# kyat3, Kynurenine--oxoglutarate transaminase 3, Danio rerio

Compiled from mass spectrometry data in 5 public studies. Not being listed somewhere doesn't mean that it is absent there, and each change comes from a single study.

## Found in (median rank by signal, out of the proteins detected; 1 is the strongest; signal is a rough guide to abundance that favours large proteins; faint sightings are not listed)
• retina	no. 380 of 1300 (1 study)
• sperm	no. 920 of 4700 (1 study)
• embryo	no. 2100 of 7700 (1 study)
• larval trunk	no. 2400 of 5700 (1 study)
• liver	no. 3000 of 5200 (1 study)